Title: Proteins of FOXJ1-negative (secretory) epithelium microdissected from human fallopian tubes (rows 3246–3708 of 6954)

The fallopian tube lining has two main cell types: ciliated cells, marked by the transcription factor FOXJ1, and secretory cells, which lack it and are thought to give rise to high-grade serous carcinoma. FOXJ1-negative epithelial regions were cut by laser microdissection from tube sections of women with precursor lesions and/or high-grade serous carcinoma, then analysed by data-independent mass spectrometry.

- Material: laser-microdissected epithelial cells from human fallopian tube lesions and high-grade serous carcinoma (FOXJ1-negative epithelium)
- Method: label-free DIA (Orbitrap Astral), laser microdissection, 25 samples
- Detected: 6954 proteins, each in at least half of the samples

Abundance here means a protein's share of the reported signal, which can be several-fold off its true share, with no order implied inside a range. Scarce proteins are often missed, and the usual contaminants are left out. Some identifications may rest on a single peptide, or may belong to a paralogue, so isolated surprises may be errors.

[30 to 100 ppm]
- ABCC4 [O15439]
- ABHD12 [Q8N2K0]
- ACAT2 [Q9BWD1]
- ACOT7 [O00154]
- ACOX2 [Q99424]
- ACOX3 [O15254]
- ACP2 [P11117]
- ACSL4 [O60488]
- ACTR10 [Q9NZ32]
- ACTR3B [Q9P1U1]
- ADISSP [Q9GZN8]
- ADO [Q96SZ5]
- AFAP1L2 [Q8N4X5]
- AIDA [Q96BJ3]
- AKT1 [P31749]
- ALOX5 [P09917]
- ANAPC4 [Q9UJX5]
- ANKZF1 [Q9H8Y5]
- AP1G2 [O75843]
- AP1S1 [P61966]
- APLF [Q8IW19]
- ARFGEF1 [Q9Y6D6]
- ARHGEF16 [Q5VV41]
- ARHGEF40 [Q8TER5]
- ARID2 [Q68CP9]
- ARIH1 [Q9Y4X5]
- ARMC8 [Q8IUR7]
- ARSD [P51689]
- ATAD3B [Q5T9A4]
- ATG5 [Q9H1Y0]
- ATP1B3 [P54709]
- ATP2C1 [P98194]
- ATP5PF [P18859]
- ATP8B1 [O43520]
- ATPAF1 [Q5TC12]
- ATR [Q13535]
- ATXN1L [P0C7T5]
- ATXN7L3B [Q96GX2]
- AUP1 [Q9Y679]
- B4GALT1 [P15291]
- BABAM1 [Q9NWV8]
- BAK1 [Q16611]
- BBS1 [Q8NFJ9]
- BCAS3 [Q9H6U6]
- BIRC6 [Q9NR09]
- BORCS6 [Q96GS4]
- BRD7 [Q9NPI1]
- BRPF1 [P55201]
- BTN3A3 [O00478]
- BUD23 [O43709]
- BUD31 [P41223]
- C11orf54 [Q9H0W9]
- C2orf49 [Q9BVC5]
- C8orf82 [Q6P1X6]
- CA1 [P00915]
- CAPN7 [Q9Y6W3]
- CAPNS2 [Q96L46]
- CCDC134 [Q9H6E4]
- CDC16 [Q13042]
- CEBPZ [Q03701]
- CERT1 [Q9Y5P4]
- CES1 [P23141]
- CFAP157 [Q5JU67]
- CFAP52 [Q8N1V2]
- CFDP1 [Q9UEE9]
- CHLSN [Q9BRJ6]
- CHMP4C [Q96CF2]
- CIAPIN1 [Q6FI81]
- CLIC4 [Q9Y696]
- CLIP4 [Q8N3C7]
- CLMN [Q96JQ2]
- CLUAP1 [Q96AJ1]
- CLXN [Q9HAE3]
- CNN2 [Q99439]
- CNOT3 [O75175]
- COA7 [Q96BR5]
- COG1 [Q8WTW3]
- COG8 [Q96MW5]
- COL4A5 [P29400]
- COMMD5 [Q9GZQ3]
- COQ7 [Q99807]
- CPVL [Q9H3G5]
- CRACDL [Q6NV74]
- CRAT [P43155]
- CREBBP [Q92793]
- CRYAB [P02511]
- CSNK1G3 [Q9Y6M4]
- CSNK2A2 [P19784]
- CUTC [Q9NTM9]
- CWC15 [Q9P013]
- DBN1 [Q16643]
- DCAF13 [Q9NV06]
- DCAF7 [P61962]
- DCTD [P32321]
- DCUN1D1 [Q96GG9]
- DDX19A [Q9NUU7]
- DHRS1 [Q96LJ7]
- DHRS11 [Q6UWP2]
- DHRS4 [Q9BTZ2]
- DHX36 [Q9H2U1]
- DHX37 [Q8IY37]
- DHX57 [Q6P158]
- DIS3L2 [Q8IYB7]
- DMAC1 [Q96GE9]
- DNAH9 [Q9NYC9]
- DNAI2 [Q9GZS0]
- DNAJA4 [Q8WW22]
- DNAJB13 [P59910]
- DNAJB2 [P25686]
- DNAJB4 [Q9UDY4]
- DNALI1 [O14645]
- DOCK9 [Q9BZ29]
- DOK7 [Q18PE1]
- DOLPP1 [Q86YN1]
- DPY19L3 [Q6ZPD9]
- DPY30 [Q9C005]
- DTNBP1 [Q96EV8]
- DTX3L [Q8TDB6]
- DUSP12 [Q9UNI6]
- DYRK1A [Q13627]
- DZANK1 [Q9NVP4]
- EARS2 [Q5JPH6]
- ECHDC3 [Q96DC8]
- EFHC1 [Q5JVL4]
- EIF4B [P23588]
- ELF1 [P32519]
- ELP1 [O95163]
- ELP2 [Q6IA86]
- EMC7 [Q9NPA0]
- ENGASE [Q8NFI3]
- ENKD1 [Q9H0I2]
- ENO2 [P09104]
- ERBB2 [P04626]
- EXD2 [Q9NVH0]
- EXOC1 [Q9NV70]
- EXOC8 [Q8IYI6]
- EXOSC9 [Q06265]
- EXT2 [Q93063]
- F2 [P00734]
- FABP5 [Q01469]
- FAM120C [Q9NX05]
- FAM136A [Q96C01]
- FAM241B [Q96D05]
- FAM50A [Q14320]
- FAM83H [Q6ZRV2]
- FAM8A1 [Q9UBU6]
- FCGBP [Q9Y6R7]
- FECH [P22830]
- FGGY [Q96C11]
- FHIP2B [Q86V87]
- FKBP15 [Q5T1M5]
- FN3K [Q9H479]
- FN3KRP [Q9HA64]
- FNBP1 [Q96RU3]
- FNBP1L [Q5T0N5]
- FNBP4 [Q8N3X1]
- FOLH1 [Q04609]
- FRG1 [Q14331]
- FUS [P35637]
- FXN [Q16595]
- GALE [Q14376]
- GALNS [P34059]
- GATAD2B [Q8WXI9]
- GATB [O75879]
- GCC1 [Q96CN9]
- GCHFR [P30047]
- GEMIN5 [Q8TEQ6]
- GGA2 [Q9UJY4]
- GGACT [Q9BVM4]
- GNAO1 [P09471]
- GNL3L [Q9NVN8]
- GNPDA2 [Q8TDQ7]
- GOLGA4 [Q13439]
- GOLT1B [Q9Y3E0]
- GPNMB [Q14956]
- GRAMD1A [Q96CP6]
- GRAMD4 [Q6IC98]
- GSK3A [P49840]
- GTF3C2 [Q8WUA4]
- HDAC6 [Q9UBN7]
- HDDC2 [Q7Z4H3]
- HEBP1 [Q9NRV9]
- HGH1 [Q9BTY7]
- HIP1R [O75146]
- HLA-DQB1 [P01920]
- HMGCS1 [Q01581]
- HMGN1 [P05114]
- HOOK1 [Q9UJC3]
- HPCAL1 [P37235]
- HS2ST1 [Q7LGA3]
- HTT [P42858]
- HYI [Q5T013]
- IFT70A [Q86WT1]
- IGSF8 [Q969P0]
- IL18 [Q14116]
- ILVBL [A1L0T0]
- INS-IGF2/INS [F8WCM5]
- INTS12 [Q96CB8]
- INTS14 [Q96SY0]
- INTS3 [Q68E01]
- INTS6 [Q9UL03]
- IPO9 [Q96P70]
- IRAK4 [Q9NWZ3]
- ITPR2 [Q14571]
- ITPRIP [Q8IWB1]
- KIF21A [Q7Z4S6]
- KIF3A [Q9Y496]
- KIFAP3 [Q92845]
- KIFBP [Q96EK5]
- KLHL36 [Q8N4N3]
- LCN2 [P80188]
- LDAH [Q9H6V9]
- LRCH4 [O75427]
- LRMDA [Q9H2I8]
- LRRC41 [Q15345]
- LSS [P48449]
- LYN [P07948]
- MAGI1 [Q96QZ7]
- MAN2A1 [Q16706]
- MAN2B2 [Q9Y2E5]
- MAP2K4 [P45985]
- MAP3K7 [O43318]
- MARK2 [Q7KZI7]
- MBD1 [Q9UIS9]
- MBD2 [Q9UBB5]
- MCM2 [P49736]
- MCM3AP [O60318]
- MCM6 [Q14566]
- MED24 [O75448]
- MEN1 [O00255]
- METTL3 [Q86U44]
- MFN1 [Q8IWA4]
- MIEN1 [Q9BRT3]
- MMP14 [P50281]
- MORC3 [Q14149]
- MPO [P05164]
- MPRIP [Q6WCQ1]
- MRI1 [Q9BV20]
- MROH1 [Q8NDA8]
- MRPL16 [Q9NX20]
- MRPL18 [Q9H0U6]
- MRPL20 [Q9BYC9]
- MRPL46 [Q9H2W6]
- MRPL48 [Q96GC5]
- MRPS22 [P82650]
- MRPS27 [Q92552]
- MRPS30 [Q9NP92]
- MSH3 [P20585]
- MSRB2 [Q9Y3D2]
- MT-ND2 [P03891]
- MTMR12 [Q9C0I1]
- MYCBP [Q99417]
- MYCBP2 [O75592]
- MYO5C [Q9NQX4]
- NADK2 [Q4G0N4]
- NCDN [Q9UBB6]
- NDUFA2 [O43678]
- NDUFAF2 [Q8N183]
- NDUFS4 [O43181]
- NEK7 [Q8TDX7]
- NFASC [O94856]
- NFYC [Q13952]
- NME6 [O75414]
- NME7 [Q9Y5B8]
- NME9 [Q86XW9]
- NOC4L [Q9BVI4]
- NOL8 [Q76FK4]
- NPC2 [P61916]
- NQO1 [P15559]
- NR2C2AP [Q86WQ0]
- NRF1 [Q16656]
- NT5DC2 [Q9H857]
- NTHL1 [P78549]
- NUBPL [Q8TB37]
- NUDT4 [Q9NZJ9]
- NUFIP2 [Q7Z417]
- NUMB [P49757]
- NUP35 [Q8NFH5]
- NXN [Q6DKJ4]
- OSBPL3 [Q9H4L5]
- OSBPL8 [Q9BZF1]
- OSGEP [Q9NPF4]
- PAPOLA [P51003]
- PARP9 [Q8IXQ6]
- PCF11 [O94913]
- PDK1 [Q15118]
- PDLIM3 [Q53GG5]
- PELO [Q9BRX2]
- PGM3 [O95394]
- PGP [A6NDG6]
- PHACTR4 [Q8IZ21]
- PHAX [Q9H814]
- PHC2 [Q8IXK0]
- PHC3 [Q8NDX5]
- PHKB [Q93100]
- PIK3C2A [O00443]
- PIK3C3 [Q8NEB9]
- PLEKHF1 [Q96S99]
- PLG [P00747]
- PLLP [Q9Y342]
- PLOD3 [O60568]
- PLS1 [Q14651]
- PMF1 [Q6P1K2]
- PMM2 [O15305]
- POGLUT1 [Q8NBL1]
- POLD2 [P49005]
- POLR2G [P62487]
- POLR2H [P52434]
- POLR3A [O14802]
- POM121 [Q96HA1]
- POP7 [O75817]
- PPCS [Q9HAB8]
- PPM1A [P35813]
- PPP1R13L [Q8WUF5]
- PPP1R2/PPP1R2B [P41236]
- PPP2R5A [Q15172]
- PPP2R5E [Q16537]
- PPP6R1 [Q9UPN7]
- PPP6R3 [Q5H9R7]
- PRCC [Q92733]
- PRDM2 [Q13029]
- PRKAB1 [Q9Y478]
- PRKACB [P22694]
- PRMT6 [Q96LA8]
- PRPS1 [P60891]
- PRXL2B [Q8TBF2]
- PSME3IP1 [Q9GZU8]
- PSME4 [Q14997]
- PTBP3 [O95758]
- PTGR3 [Q8N4Q0]
- PTPN11 [Q06124]
- PTPRG [P23470]
- PTPRU [Q92729]
- PTRHD1 [Q6GMV3]
- PWP1 [Q13610]
- PYCR3 [Q53H96]
- PYROXD2 [Q8N2H3]
- QPCTL [Q9NXS2]
- RAB23 [Q9ULC3]
- RAB4A [P20338]
- RASAL1 [O95294]
- RBBP5 [Q15291]
- RBBP6 [Q7Z6E9]
- RBM28 [Q9NW13]
- RBMS1 [P29558]
- REPS1 [Q96D71]
- RETREG2 [Q8NC44]
- RETREG3 [Q86VR2]
- RGCC [Q9H4X1]
- RHEB [Q15382]
- RIF1 [Q5UIP0]
- RIN1 [Q13671]
- RNF170 [Q96K19]
- RNF2 [Q99496]
- RPA3 [P35244]
- RPS6KA4 [O75676]
- RREB1 [Q92766]
- RSL24D1 [Q9UHA3]
- RSU1 [Q15404]
- S100A16 [Q96FQ6]
- SAMD9L [Q8IVG5]
- SCPEP1 [Q9HB40]
- SDF2L1 [Q9HCN8]
- SDR39U1 [Q9NRG7]
- SDR9C7 [Q8NEX9]
- SELENOO [Q9BVL4]
- SENP3 [Q9H4L4]
- SEPSECS [Q9HD40]
- SERPINB13 [Q9UIV8]
- SIRT3 [Q9NTG7]
- SLC25A33 [Q9BSK2]
- SLC2A1 [P11166]
- SLC30A1 [Q9Y6M5]
- SMARCA1 [P28370]
- SMARCD1 [Q96GM5]
- SMNDC1 [O75940]
- SNAP29 [O95721]
- SNRPC [P09234]
- SNX17 [Q15036]
- SORBS1 [Q9BX66]
- SPAG9 [O60271]
- SPATA6 [Q9NWH7]
- SPEN [Q96T58]
- SRCAP [Q6ZRS2]
- SSBP3 [Q9BWW4]
- STAT2 [P52630]
- STIM1 [Q13586]
- STRN [O43815]
- SUPT4H1 [P63272]
- TACC2 [O95359]
- TACO1 [Q9BSH4]
- TANC2 [Q9HCD6]
- TAPBPL [Q9BX59]
- TAPT1 [Q6NXT6]
- TBC1D17 [Q9HA65]
- TBK1 [Q9UHD2]
- TBX2 [Q13207]
- TBXAS1 [P24557]
- TCEAL5/TCEAL6/TCEAL3 [Q5H9L2]
- TFG [Q92734]
- THTPA [Q9BU02]
- TM9SF1 [O15321]
- TMEM179B [Q7Z7N9]
- TMEM184C [Q9NVA4]
- TMEM201 [Q5SNT2]
- TMEM230 [Q96A57]
- TMEM245 [Q9H330]
- TMEM256 [Q8N2U0]
- TMEM30B [Q3MIR4]
- TMEM67 [Q5HYA8]
- TMPPE [Q6ZT21]
- TNXB [P22105]
- TREX1 [Q9NSU2]
- TRIM27 [P14373]
- TRIM33 [Q9UPN9]
- TRIOBP [Q9H2D6]
- TRMT1 [Q9NXH9]
- TRMT1L [Q7Z2T5]
- TRPM4 [Q8TD43]
- TSC22D1 [Q15714]
- TSR1 [Q2NL82]
- TTC38 [Q5R3I4]
- TTC5 [Q8N0Z6]
- TUBGCP4 [Q9UGJ1]
- UBAC1 [Q9BSL1]
- UBE3C [Q15386]
- UBFD1 [O14562]
- UBQLN2 [Q9UHD9]
- UCK1 [Q9HA47]
- UCKL1 [Q9NWZ5]
- UNC119B [A6NIH7]
- UNG [P13051]
- USP4 [Q13107]
- UTP25 [Q68CQ4]
- UTP4 [Q969X6]
- VAMP8 [Q9BV40]
- VASN [Q6EMK4]
- VCPIP1 [Q96JH7]
- VGLL4 [Q14135]
- VIPAS39 [Q9H9C1]
- VIRMA [Q69YN4]
- VPS13A [Q96RL7]
- VPS26C [O14972]
- VPS33A [Q96AX1]
- VPS51 [Q9UID3]
- VRK1 [Q99986]
- WARS2 [Q9UGM6]
- WASH3P/WASH2P [C4AMC7]
- WASHC2C [Q9Y4E1]
- WDR12 [Q9GZL7]
- WDR13 [Q9H1Z4]
- WDR3 [Q9UNX4]
- WDR37 [Q9Y2I8]
- WIPF1 [O43516]
- WIPI2 [Q9Y4P8]
- XPO5 [Q9HAV4]
- ZC3H13 [Q5T200]
- ZC3H7B [Q9UGR2]
- ZG16B [Q96DA0]
- ZMYND10 [O75800]
- ZNF579 [Q8NAF0]
- ZNF813 [Q6ZN06]
- ZNHIT2 [Q9UHR6]